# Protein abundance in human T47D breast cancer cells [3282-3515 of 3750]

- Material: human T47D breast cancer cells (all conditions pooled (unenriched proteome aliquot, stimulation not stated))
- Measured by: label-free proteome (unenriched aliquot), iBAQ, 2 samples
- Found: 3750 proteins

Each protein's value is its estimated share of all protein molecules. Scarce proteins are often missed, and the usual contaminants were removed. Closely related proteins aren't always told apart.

{"rank": 3282, "symbol": "IGSF1", "protein": "Immunoglobulin superfamily member 1", "amount (ppm)": 3.4}
{"rank": 3283, "symbol": "MVK", "protein": "Mevalonate kinase", "amount (ppm)": 3.4}
{"rank": 3284, "symbol": "PPIP5K2", "protein": "Inositol hexakisphosphate and diphosphoinositol-pentakisphosphate kinase 2", "amount (ppm)": 3.4}
{"rank": 3285, "symbol": "EIF4ENIF1", "protein": "Eukaryotic translation initiation factor 4E transporter", "amount (ppm)": 3.4}
{"rank": 3286, "symbol": "IFI35", "protein": "Interferon-induced 35 kDa protein", "amount (ppm)": 3.4}
{"rank": 3287, "symbol": "TCF25", "protein": "Ribosome quality control complex subunit TCF25", "amount (ppm)": 3.3}
{"rank": 3288, "symbol": "CASK", "protein": "Peripheral plasma membrane protein CASK", "amount (ppm)": 3.3}
{"rank": 3289, "symbol": "EIF4G3", "protein": "Eukaryotic translation initiation factor 4 gamma 3", "amount (ppm)": 3.3}
{"rank": 3290, "symbol": "ZFR", "protein": "Zinc finger RNA-binding protein", "amount (ppm)": 3.3}
{"rank": 3291, "symbol": "MCAT", "protein": "Malonyl-CoA-acyl carrier protein transacylase, mitochondrial", "amount (ppm)": 3.3}
{"rank": 3292, "symbol": "MTM1", "protein": "Myotubularin", "amount (ppm)": 3.3}
{"rank": 3293, "symbol": "RDH14", "protein": "Retinol dehydrogenase 14", "amount (ppm)": 3.3}
{"rank": 3294, "symbol": "CD2BP2", "protein": "CD2 antigen cytoplasmic tail-binding protein 2", "amount (ppm)": 3.3}
{"rank": 3295, "symbol": "KIAA1217", "protein": "Sickle tail protein homolog", "amount (ppm)": 3.3}
{"rank": 3296, "symbol": "UACA", "protein": "Uveal autoantigen with coiled-coil domains and ankyrin repeats", "amount (ppm)": 3.3}
{"rank": 3297, "symbol": "USP39", "protein": "Ubiquitin carboxyl-terminal hydrolase 39", "amount (ppm)": 3.3}
{"rank": 3298, "symbol": "MLH1", "protein": "DNA mismatch repair protein Mlh1", "amount (ppm)": 3.3}
{"rank": 3299, "symbol": "MYO18A", "protein": "Unconventional myosin-XVIIIa", "amount (ppm)": 3.3}
{"rank": 3300, "symbol": "C11orf68", "protein": "UPF0696 protein C11orf68", "amount (ppm)": 3.3}
{"rank": 3301, "symbol": "EPS8", "protein": "Epidermal growth factor receptor kinase substrate 8", "amount (ppm)": 3.3}
{"rank": 3302, "symbol": "CNOT10", "protein": "CCR4-NOT transcription complex subunit 10", "amount (ppm)": 3.3}
{"rank": 3303, "symbol": "NUP107", "protein": "Nuclear pore complex protein Nup107", "amount (ppm)": 3.3}
{"rank": 3304, "symbol": "HTT", "protein": "Huntingtin", "amount (ppm)": 3.3}
{"rank": 3305, "symbol": "GLDC", "protein": "Glycine dehydrogenase (decarboxylating), mitochondrial", "amount (ppm)": 3.2}
{"rank": 3306, "symbol": "KMO", "protein": "Kynurenine 3-monooxygenase", "amount (ppm)": 3.2}
{"rank": 3307, "symbol": "ITGB5", "protein": "Integrin beta-5", "amount (ppm)": 3.2}
{"rank": 3308, "symbol": "MMGT1", "protein": "ER membrane protein complex subunit 5", "amount (ppm)": 3.2}
{"rank": 3309, "symbol": "SCRN3", "protein": "Secernin-3", "amount (ppm)": 3.2}
{"rank": 3310, "symbol": "GRHL2", "protein": "Grainyhead-like protein 2 homolog", "amount (ppm)": 3.2}
{"rank": 3311, "symbol": "TUBGCP3", "protein": "Gamma-tubulin complex component 3", "amount (ppm)": 3.2}
{"rank": 3312, "symbol": "TJP1", "protein": "Tight junction protein 1", "amount (ppm)": 3.2}
{"rank": 3313, "symbol": "KNTC1", "protein": "Kinetochore-associated protein 1", "amount (ppm)": 3.2}
{"rank": 3314, "symbol": "CCDC124", "protein": "Coiled-coil domain-containing protein 124", "amount (ppm)": 3.2}
{"rank": 3315, "symbol": "REEP3", "protein": "Receptor expression-enhancing protein 3", "amount (ppm)": 3.2}
{"rank": 3316, "symbol": "TMF1", "protein": "TATA element modulatory factor", "amount (ppm)": 3.1}
{"rank": 3317, "symbol": "DSCC1", "protein": "Sister chromatid cohesion protein DCC1", "amount (ppm)": 3.1}
{"rank": 3318, "symbol": "PON3", "protein": "Serum paraoxonase/lactonase 3", "amount (ppm)": 3.1}
{"rank": 3319, "symbol": "SNU13", "protein": "NHP2-like protein 1", "amount (ppm)": 3.1}
{"rank": 3320, "symbol": "POLA2", "protein": "DNA polymerase alpha subunit B", "amount (ppm)": 3.1}
{"rank": 3321, "symbol": "MED12", "protein": "Mediator of RNA polymerase II transcription subunit 12", "amount (ppm)": 3.1}
{"rank": 3322, "symbol": "IGSF3", "protein": "Immunoglobulin superfamily member 3", "amount (ppm)": 3.1}
{"rank": 3323, "symbol": "KDM4B", "protein": "Lysine-specific demethylase 4B", "amount (ppm)": 3.1}
{"rank": 3324, "symbol": "GATB", "protein": "Glutamyl-tRNA(Gln) amidotransferase subunit B, mitochondrial", "amount (ppm)": 3.1}
{"rank": 3325, "symbol": "EXOSC2", "protein": "Exosome complex component RRP4", "amount (ppm)": 3.1}
{"rank": 3326, "symbol": "TRIP4", "protein": "Activating signal cointegrator 1", "amount (ppm)": 3.1}
{"rank": 3327, "symbol": "VPS18", "protein": "Vacuolar protein sorting-associated protein 18 homolog", "amount (ppm)": 3.1}
{"rank": 3328, "symbol": "TUBA1A", "protein": "Tubulin alpha-1A chain", "amount (ppm)": 3.1}
{"rank": 3329, "symbol": "WDR36", "protein": "WD repeat-containing protein 36", "amount (ppm)": 3.1}
{"rank": 3330, "symbol": "SUPT5H", "protein": "Transcription elongation factor SPT5", "amount (ppm)": 3}
{"rank": 3331, "symbol": "MGLL", "protein": "Monoglyceride lipase", "amount (ppm)": 3}
{"rank": 3332, "symbol": "NDUFAF7", "protein": "Protein arginine methyltransferase NDUFAF7, mitochondrial", "amount (ppm)": 3}
{"rank": 3333, "symbol": "FTSJ3", "protein": "pre-rRNA 2'-O-ribose RNA methyltransferase FTSJ3", "amount (ppm)": 3}
{"rank": 3334, "symbol": "SMARCB1", "protein": "SWI/SNF-related matrix-associated actin-dependent regulator of chromatin subfamily B member 1", "amount (ppm)": 3}
{"rank": 3335, "symbol": "SMARCA4", "protein": "SWI/SNF-related matrix-associated actin-dependent regulator of chromatin subfamily A member 4", "amount (ppm)": 3}
{"rank": 3336, "symbol": "DNMBP", "protein": "Dynamin-binding protein", "amount (ppm)": 3}
{"rank": 3337, "symbol": "PLRG1", "protein": "Pleiotropic regulator 1", "amount (ppm)": 3}
{"rank": 3338, "symbol": "LYSMD1", "protein": "LysM and putative peptidoglycan-binding domain-containing protein 1", "amount (ppm)": 3}
{"rank": 3339, "symbol": "TFCP2", "protein": "Alpha-globin transcription factor CP2", "amount (ppm)": 3}
{"rank": 3340, "symbol": "IVNS1ABP", "protein": "Influenza virus NS1A-binding protein", "amount (ppm)": 3}
{"rank": 3341, "symbol": "ALDH16A1", "protein": "Aldehyde dehydrogenase family 16 member A1", "amount (ppm)": 3}
{"rank": 3342, "symbol": "FAM234A", "protein": "Protein FAM234A", "amount (ppm)": 3}
{"rank": 3343, "symbol": "CBR4", "protein": "3-oxoacyl-[acyl-carrier-protein] reductase", "amount (ppm)": 3}
{"rank": 3344, "symbol": "PTPN2", "protein": "Tyrosine-protein phosphatase non-receptor type 2", "amount (ppm)": 3}
{"rank": 3345, "symbol": "DCP1B", "protein": "mRNA-decapping enzyme 1B", "amount (ppm)": 3}
{"rank": 3346, "symbol": "PHKB", "protein": "Phosphorylase b kinase regulatory subunit beta", "amount (ppm)": 3}
{"rank": 3347, "symbol": "MED15", "protein": "Mediator of RNA polymerase II transcription subunit 15", "amount (ppm)": 3}
{"rank": 3348, "symbol": "UBE2J1", "protein": "Ubiquitin-conjugating enzyme E2 J1", "amount (ppm)": 3}
{"rank": 3349, "symbol": "PSME3IP1", "protein": "PSME3-interacting protein", "amount (ppm)": 2.9}
{"rank": 3350, "symbol": "SAAL1", "protein": "Protein SAAL1", "amount (ppm)": 2.9}
{"rank": 3351, "symbol": "SLC7A2", "protein": "Cationic amino acid transporter 2", "amount (ppm)": 2.9}
{"rank": 3352, "symbol": "LTN1", "protein": "E3 ubiquitin-protein ligase listerin", "amount (ppm)": 2.9}
{"rank": 3353, "symbol": "GALE", "protein": "UDP-glucose 4-epimerase", "amount (ppm)": 2.9}
{"rank": 3354, "symbol": "SEH1L", "protein": "Nucleoporin SEH1", "amount (ppm)": 2.9}
{"rank": 3355, "symbol": "STRBP", "protein": "Spermatid perinuclear RNA-binding protein", "amount (ppm)": 2.9}
{"rank": 3356, "symbol": "MFSD10", "protein": "Major facilitator superfamily domain-containing protein 10", "amount (ppm)": 2.9}
{"rank": 3357, "symbol": "ABCC1", "protein": "Multidrug resistance-associated protein 1", "amount (ppm)": 2.9}
{"rank": 3358, "symbol": "TPBG", "protein": "Trophoblast glycoprotein", "amount (ppm)": 2.9}
{"rank": 3359, "symbol": "ARHGEF16", "protein": "Rho guanine nucleotide exchange factor 16", "amount (ppm)": 2.9}
{"rank": 3360, "symbol": "PIKFYVE", "protein": "1-phosphatidylinositol 3-phosphate 5-kinase", "amount (ppm)": 2.9}
{"rank": 3361, "symbol": "UBAC2", "protein": "Ubiquitin-associated domain-containing protein 2", "amount (ppm)": 2.9}
{"rank": 3362, "symbol": "KDM3B", "protein": "Lysine-specific demethylase 3B", "amount (ppm)": 2.9}
{"rank": 3363, "symbol": "SFSWAP", "protein": "Splicing factor, suppressor of white-apricot homolog", "amount (ppm)": 2.8}
{"rank": 3364, "symbol": "AGRN", "protein": "Agrin", "amount (ppm)": 2.8}
{"rank": 3365, "symbol": "MCU", "protein": "Calcium uniporter protein, mitochondrial", "amount (ppm)": 2.8}
{"rank": 3366, "symbol": "PSIP1", "protein": "PC4 and SFRS1-interacting protein", "amount (ppm)": 2.8}
{"rank": 3367, "symbol": "STAU2", "protein": "Double-stranded RNA-binding protein Staufen homolog 2", "amount (ppm)": 2.8}
{"rank": 3368, "symbol": "ANKRD17", "protein": "Ankyrin repeat domain-containing protein 17", "amount (ppm)": 2.8}
{"rank": 3369, "symbol": "SFXN3", "protein": "Sideroflexin-3", "amount (ppm)": 2.8}
{"rank": 3370, "symbol": "TRIM3", "protein": "Tripartite motif-containing protein 3", "amount (ppm)": 2.8}
{"rank": 3371, "symbol": "NT5DC2", "protein": "5'-nucleotidase domain-containing protein 2", "amount (ppm)": 2.8}
{"rank": 3372, "symbol": "RAMAC", "protein": "RNA guanine-N7 methyltransferase activating subunit", "amount (ppm)": 2.7}
{"rank": 3373, "symbol": "PAK4", "protein": "Serine/threonine-protein kinase PAK 4", "amount (ppm)": 2.7}
{"rank": 3374, "symbol": "EARS2", "protein": "Nondiscriminating glutamyl-tRNA synthetase EARS2, mitochondrial", "amount (ppm)": 2.7}
{"rank": 3375, "symbol": "CD276", "protein": "CD276 antigen", "amount (ppm)": 2.7}
{"rank": 3376, "symbol": "CKAP2", "protein": "Cytoskeleton-associated protein 2", "amount (ppm)": 2.7}
{"rank": 3377, "symbol": "DDX59", "protein": "Probable ATP-dependent RNA helicase DDX59", "amount (ppm)": 2.6}
{"rank": 3378, "symbol": "ABHD16A", "protein": "Phosphatidylserine lipase ABHD16A", "amount (ppm)": 2.6}
{"rank": 3379, "symbol": "CAPN13", "protein": "Calpain-13", "amount (ppm)": 2.6}
{"rank": 3380, "symbol": "ICAM1", "protein": "Intercellular adhesion molecule 1", "amount (ppm)": 2.6}
{"rank": 3381, "symbol": "KAT8", "protein": "Histone acetyltransferase KAT8", "amount (ppm)": 2.6}
{"rank": 3382, "symbol": "USP48", "protein": "Ubiquitin carboxyl-terminal hydrolase 48", "amount (ppm)": 2.6}
{"rank": 3383, "symbol": "ACP2", "protein": "Lysosomal acid phosphatase", "amount (ppm)": 2.6}
{"rank": 3384, "symbol": "AFTPH", "protein": "Aftiphilin", "amount (ppm)": 2.6}
{"rank": 3385, "symbol": "DAB2IP", "protein": "Disabled homolog 2-interacting protein", "amount (ppm)": 2.6}
{"rank": 3386, "symbol": "FOCAD", "protein": "Focadhesin", "amount (ppm)": 2.6}
{"rank": 3387, "symbol": "FNBP1", "protein": "Formin-binding protein 1", "amount (ppm)": 2.6}
{"rank": 3388, "symbol": "HPS6", "protein": "BLOC-2 complex member HPS6", "amount (ppm)": 2.6}
{"rank": 3389, "symbol": "LIG3", "protein": "DNA ligase 3", "amount (ppm)": 2.6}
{"rank": 3390, "symbol": "VIPAS39", "protein": "Spermatogenesis-defective protein 39 homolog", "amount (ppm)": 2.6}
{"rank": 3391, "symbol": "DDX41", "protein": "Probable ATP-dependent RNA helicase DDX41", "amount (ppm)": 2.6}
{"rank": 3392, "symbol": "TDRD12", "protein": "Putative ATP-dependent RNA helicase TDRD12", "amount (ppm)": 2.5}
{"rank": 3393, "symbol": "DDX19B", "protein": "ATP-dependent RNA helicase DDX19B", "amount (ppm)": 2.5}
{"rank": 3394, "symbol": "TANC2", "protein": "Protein TANC2", "amount (ppm)": 2.5}
{"rank": 3395, "symbol": "PATJ", "protein": "InaD-like protein", "amount (ppm)": 2.5}
{"rank": 3396, "symbol": "TBCD", "protein": "Tubulin-specific chaperone D", "amount (ppm)": 2.5}
{"rank": 3397, "symbol": "ARMC10", "protein": "Armadillo repeat-containing protein 10", "amount (ppm)": 2.5}
{"rank": 3398, "symbol": "XXYLT1", "protein": "Xyloside xylosyltransferase 1", "amount (ppm)": 2.5}
{"rank": 3399, "symbol": "GALT", "protein": "Galactose-1-phosphate uridylyltransferase", "amount (ppm)": 2.5}
{"rank": 3400, "symbol": "ESF1", "protein": "ESF1 homolog", "amount (ppm)": 2.5}
{"rank": 3401, "symbol": "BCKDHA", "protein": "2-oxoisovalerate dehydrogenase subunit alpha, mitochondrial", "amount (ppm)": 2.5}
{"rank": 3402, "symbol": "ABCA3", "protein": "Phospholipid-transporting ATPase ABCA3", "amount (ppm)": 2.5}
{"rank": 3403, "symbol": "TOMM20", "protein": "Mitochondrial import receptor subunit TOM20 homolog", "amount (ppm)": 2.5}
{"rank": 3404, "symbol": "CNOT4", "protein": "CCR4-NOT transcription complex subunit 4", "amount (ppm)": 2.5}
{"rank": 3405, "symbol": "SYNJ1", "protein": "Synaptojanin-1", "amount (ppm)": 2.5}
{"rank": 3406, "symbol": "CASKIN2", "protein": "Caskin-2", "amount (ppm)": 2.5}
{"rank": 3407, "symbol": "HSPA1L", "protein": "Heat shock 70 kDa protein 1-like", "amount (ppm)": 2.5}
{"rank": 3408, "symbol": "PIH1D1", "protein": "PIH1 domain-containing protein 1", "amount (ppm)": 2.5}
{"rank": 3409, "symbol": "ZNF148", "protein": "Zinc finger protein 148", "amount (ppm)": 2.4}
{"rank": 3410, "symbol": "ITSN1", "protein": "Intersectin-1", "amount (ppm)": 2.4}
{"rank": 3411, "symbol": "WDR12", "protein": "Ribosome biogenesis protein WDR12", "amount (ppm)": 2.4}
{"rank": 3412, "symbol": "ELP2", "protein": "Elongator complex protein 2", "amount (ppm)": 2.4}
{"rank": 3413, "symbol": "GCC2", "protein": "GRIP and coiled-coil domain-containing protein 2", "amount (ppm)": 2.4}
{"rank": 3414, "symbol": "DDX27", "protein": "Probable ATP-dependent RNA helicase DDX27", "amount (ppm)": 2.4}
{"rank": 3415, "symbol": "RECQL5", "protein": "ATP-dependent DNA helicase Q5", "amount (ppm)": 2.4}
{"rank": 3416, "symbol": "RTN4", "protein": "Reticulon-4", "amount (ppm)": 2.4}
{"rank": 3417, "symbol": "RRM2", "protein": "Ribonucleoside-diphosphate reductase subunit M2", "amount (ppm)": 2.4}
{"rank": 3418, "symbol": "VANGL1", "protein": "Vang-like protein 1", "amount (ppm)": 2.4}
{"rank": 3419, "symbol": "MFN2", "protein": "Mitofusin-2", "amount (ppm)": 2.4}
{"rank": 3420, "symbol": "LARP4B", "protein": "La-related protein 4B", "amount (ppm)": 2.4}
{"rank": 3421, "symbol": "IDH3G", "protein": "Isocitrate dehydrogenase [NAD] subunit gamma, mitochondrial", "amount (ppm)": 2.4}
{"rank": 3422, "symbol": "INTS3", "protein": "Integrator complex subunit 3", "amount (ppm)": 2.4}
{"rank": 3423, "symbol": "SEL1L", "protein": "Protein sel-1 homolog 1", "amount (ppm)": 2.4}
{"rank": 3424, "symbol": "CLMN", "protein": "Calmin", "amount (ppm)": 2.4}
{"rank": 3425, "symbol": "SYNRG", "protein": "Synergin gamma", "amount (ppm)": 2.4}
{"rank": 3426, "symbol": "PALLD", "protein": "Palladin", "amount (ppm)": 2.4}
{"rank": 3427, "symbol": "TBC1D10B", "protein": "TBC1 domain family member 10B", "amount (ppm)": 2.4}
{"rank": 3428, "symbol": "ATP9A", "protein": "Probable phospholipid-transporting ATPase IIA", "amount (ppm)": 2.4}
{"rank": 3429, "symbol": "COG7", "protein": "Conserved oligomeric Golgi complex subunit 7", "amount (ppm)": 2.3}
{"rank": 3430, "symbol": "AURKA", "protein": "Aurora kinase A", "amount (ppm)": 2.3}
{"rank": 3431, "symbol": "AIFM2", "protein": "Ferroptosis suppressor protein 1", "amount (ppm)": 2.3}
{"rank": 3432, "symbol": "TBC1D17", "protein": "TBC1 domain family member 17", "amount (ppm)": 2.3}
{"rank": 3433, "symbol": "ARID4B", "protein": "AT-rich interactive domain-containing protein 4B", "amount (ppm)": 2.3}
{"rank": 3434, "symbol": "MTMR12", "protein": "Myotubularin-related protein 12", "amount (ppm)": 2.3}
{"rank": 3435, "symbol": "NCSTN", "protein": "Nicastrin", "amount (ppm)": 2.3}
{"rank": 3436, "symbol": "STK38", "protein": "Serine/threonine-protein kinase 38", "amount (ppm)": 2.2}
{"rank": 3437, "symbol": "UBE3B", "protein": "Ubiquitin-protein ligase E3B", "amount (ppm)": 2.2}
{"rank": 3438, "symbol": "WNK2", "protein": "Serine/threonine-protein kinase WNK2", "amount (ppm)": 2.2}
{"rank": 3439, "symbol": "CLCC1", "protein": "Chloride channel CLIC-like protein 1", "amount (ppm)": 2.2}
{"rank": 3440, "symbol": "UBR4", "protein": "E3 ubiquitin-protein ligase UBR4", "amount (ppm)": 2.2}
{"rank": 3441, "symbol": "SRRM2", "protein": "Serine/arginine repetitive matrix protein 2", "amount (ppm)": 2.2}
{"rank": 3442, "symbol": "APAF1", "protein": "Apoptotic protease-activating factor 1", "amount (ppm)": 2.2}
{"rank": 3443, "symbol": "PES1", "protein": "Pescadillo homolog", "amount (ppm)": 2.2}
{"rank": 3444, "symbol": "ELMO3", "protein": "Engulfment and cell motility protein 3", "amount (ppm)": 2.2}
{"rank": 3445, "symbol": "MED14", "protein": "Mediator of RNA polymerase II transcription subunit 14", "amount (ppm)": 2.2}
{"rank": 3446, "symbol": "STX16", "protein": "Syntaxin-16", "amount (ppm)": 2.1}
{"rank": 3447, "symbol": "CARMIL2", "protein": "Capping protein, Arp2/3 and myosin-I linker protein 2", "amount (ppm)": 2.1}
{"rank": 3448, "symbol": "KIF1C", "protein": "Kinesin-like protein KIF1C", "amount (ppm)": 2.1}
{"rank": 3449, "symbol": "UBR5", "protein": "E3 ubiquitin-protein ligase UBR5", "amount (ppm)": 2.1}
{"rank": 3450, "symbol": "BSDC1", "protein": "BSD domain-containing protein 1", "amount (ppm)": 2.1}
{"rank": 3451, "symbol": "C2CD2", "protein": "C2 domain-containing protein 2", "amount (ppm)": 2.1}
{"rank": 3452, "symbol": "CYFIP2", "protein": "Cytoplasmic FMR1-interacting protein 2", "amount (ppm)": 2.1}
{"rank": 3453, "symbol": "ECT2", "protein": "Protein ECT2", "amount (ppm)": 2.1}
{"rank": 3454, "symbol": "MARK2", "protein": "Serine/threonine-protein kinase MARK2", "amount (ppm)": 2.1}
{"rank": 3455, "symbol": "DNAJC12", "protein": "DnaJ homolog subfamily C member 12", "amount (ppm)": 2.1}
{"rank": 3456, "symbol": "SPAG1", "protein": "Sperm-associated antigen 1", "amount (ppm)": 2.1}
{"rank": 3457, "symbol": "TBL3", "protein": "Transducin beta-like protein 3", "amount (ppm)": 2.1}
{"rank": 3458, "symbol": "ATF7IP", "protein": "Activating transcription factor 7-interacting protein 1", "amount (ppm)": 2.1}
{"rank": 3459, "symbol": "SREK1", "protein": "Splicing regulatory glutamine/lysine-rich protein 1", "amount (ppm)": 2.1}
{"rank": 3460, "symbol": "TRIM16", "protein": "Tripartite motif-containing protein 16", "amount (ppm)": 2.1}
{"rank": 3461, "symbol": "WDFY1", "protein": "WD repeat and FYVE domain-containing protein 1", "amount (ppm)": 2}
{"rank": 3462, "symbol": "QPRT", "protein": "Nicotinate-nucleotide pyrophosphorylase [carboxylating]", "amount (ppm)": 2}
{"rank": 3463, "symbol": "CWC27", "protein": "Spliceosome-associated protein CWC27 homolog", "amount (ppm)": 2}
{"rank": 3464, "symbol": "FYCO1", "protein": "FYVE and coiled-coil domain-containing protein 1", "amount (ppm)": 2}
{"rank": 3465, "symbol": "MED1", "protein": "Mediator of RNA polymerase II transcription subunit 1", "amount (ppm)": 2}
{"rank": 3466, "symbol": "C8orf33", "protein": "UPF0488 protein C8orf33", "amount (ppm)": 2}
{"rank": 3467, "symbol": "RPUSD2", "protein": "Pseudouridylate synthase RPUSD2", "amount (ppm)": 2}
{"rank": 3468, "symbol": "HPDL", "protein": "4-hydroxyphenylpyruvate dioxygenase-like protein", "amount (ppm)": 2}
{"rank": 3469, "symbol": "SCN4A", "protein": "Sodium channel protein type 4 subunit alpha", "amount (ppm)": 2}
{"rank": 3470, "symbol": "RABEP2", "protein": "Rab GTPase-binding effector protein 2", "amount (ppm)": 2}
{"rank": 3471, "symbol": "MARK3", "protein": "MAP/microtubule affinity-regulating kinase 3", "amount (ppm)": 2}
{"rank": 3472, "symbol": "ANKZF1", "protein": "tRNA endonuclease ANKZF1", "amount (ppm)": 2}
{"rank": 3473, "symbol": "ERCC5", "protein": "DNA excision repair protein ERCC-5", "amount (ppm)": 1.9}
{"rank": 3474, "symbol": "UCKL1", "protein": "Uridine-cytidine kinase-like 1", "amount (ppm)": 1.9}
{"rank": 3475, "symbol": "GTF3C5", "protein": "General transcription factor 3C polypeptide 5", "amount (ppm)": 1.9}
{"rank": 3476, "symbol": "SUPV3L1", "protein": "ATP-dependent RNA helicase SUPV3L1, mitochondrial", "amount (ppm)": 1.9}
{"rank": 3477, "symbol": "PTPRA", "protein": "Receptor-type tyrosine-protein phosphatase alpha", "amount (ppm)": 1.9}
{"rank": 3478, "symbol": "ATG16L1", "protein": "Autophagy-related protein 16-1", "amount (ppm)": 1.9}
{"rank": 3479, "symbol": "PTGIS", "protein": "Prostacyclin synthase", "amount (ppm)": 1.9}
{"rank": 3480, "symbol": "NQO2", "protein": "Ribosyldihydronicotinamide dehydrogenase [quinone]", "amount (ppm)": 1.9}
{"rank": 3481, "symbol": "PPP1R9B", "protein": "Neurabin-2", "amount (ppm)": 1.9}
{"rank": 3482, "symbol": "MTA3", "protein": "Metastasis-associated protein MTA3", "amount (ppm)": 1.9}
{"rank": 3483, "symbol": "PCDH1", "protein": "Protocadherin-1", "amount (ppm)": 1.9}
{"rank": 3484, "symbol": "PLCG2", "protein": "1-phosphatidylinositol 4,5-bisphosphate phosphodiesterase gamma-2", "amount (ppm)": 1.9}
{"rank": 3485, "symbol": "TMX4", "protein": "Thioredoxin-related transmembrane protein 4", "amount (ppm)": 1.9}
{"rank": 3486, "symbol": "BYSL", "protein": "Bystin", "amount (ppm)": 1.9}
{"rank": 3487, "symbol": "TRIM56", "protein": "E3 ubiquitin-protein ligase TRIM56", "amount (ppm)": 1.9}
{"rank": 3488, "symbol": "CPSF2", "protein": "Cleavage and polyadenylation specificity factor subunit 2", "amount (ppm)": 1.8}
{"rank": 3489, "symbol": "HSD17B8", "protein": "(3R)-3-hydroxyacyl-CoA dehydrogenase", "amount (ppm)": 1.8}
{"rank": 3490, "symbol": "RALGAPA1", "protein": "Ral GTPase-activating protein subunit alpha-1", "amount (ppm)": 1.8}
{"rank": 3491, "symbol": "WDR7", "protein": "WD repeat-containing protein 7", "amount (ppm)": 1.8}
{"rank": 3492, "symbol": "NR2F2/NR2F1", "protein": "COUP transcription factor 2", "amount (ppm)": 1.8}
{"rank": 3493, "symbol": "ENPP1", "protein": "Ectonucleotide pyrophosphatase/phosphodiesterase family member 1", "amount (ppm)": 1.8}
{"rank": 3494, "symbol": "DLG5", "protein": "Disks large homolog 5", "amount (ppm)": 1.8}
{"rank": 3495, "symbol": "SMAP2", "protein": "Stromal membrane-associated protein 2", "amount (ppm)": 1.8}
{"rank": 3496, "symbol": "CCDC93", "protein": "Coiled-coil domain-containing protein 93", "amount (ppm)": 1.8}
{"rank": 3497, "symbol": "PCM1", "protein": "Pericentriolar material 1 protein", "amount (ppm)": 1.8}
{"rank": 3498, "symbol": "PHC3", "protein": "Polyhomeotic-like protein 3", "amount (ppm)": 1.8}
{"rank": 3499, "symbol": "RELA", "protein": "Transcription factor p65", "amount (ppm)": 1.8}
{"rank": 3500, "symbol": "ZMYM2", "protein": "Zinc finger MYM-type protein 2", "amount (ppm)": 1.7}
{"rank": 3501, "symbol": "MOSPD2", "protein": "Motile sperm domain-containing protein 2", "amount (ppm)": 1.7}
{"rank": 3502, "symbol": "TGOLN2", "protein": "Trans-Golgi network integral membrane protein 2", "amount (ppm)": 1.7}
{"rank": 3503, "symbol": "NUB1", "protein": "NEDD8 ultimate buster 1", "amount (ppm)": 1.7}
{"rank": 3504, "symbol": "VWA8", "protein": "von Willebrand factor A domain-containing protein 8", "amount (ppm)": 1.7}
{"rank": 3505, "symbol": "NF1", "protein": "Neurofibromin", "amount (ppm)": 1.7}
{"rank": 3506, "symbol": "TNS3", "protein": "Tensin-3", "amount (ppm)": 1.7}
{"rank": 3507, "symbol": "THBS1", "protein": "Thrombospondin-1", "amount (ppm)": 1.7}
{"rank": 3508, "symbol": "CPS1", "protein": "Carbamoyl-phosphate synthase [ammonia], mitochondrial", "amount (ppm)": 1.7}
{"rank": 3509, "symbol": "SLC67A1", "protein": "Solute carrier family 67 member A1", "amount (ppm)": 1.7}
{"rank": 3510, "symbol": "NOP14", "protein": "Nucleolar protein 14", "amount (ppm)": 1.7}
{"rank": 3511, "symbol": "POLA1", "protein": "DNA polymerase alpha catalytic subunit", "amount (ppm)": 1.7}
{"rank": 3512, "symbol": "ZNF638", "protein": "Zinc finger protein 638", "amount (ppm)": 1.7}
{"rank": 3513, "symbol": "SUSD2", "protein": "Sushi domain-containing protein 2", "amount (ppm)": 1.7}
{"rank": 3514, "symbol": "CAMSAP1", "protein": "Calmodulin-regulated spectrin-associated protein 1", "amount (ppm)": 1.7}
{"rank": 3515, "symbol": "RAPH1", "protein": "Ras-associated and pleckstrin homology domains-containing protein 1", "amount (ppm)": 1.7}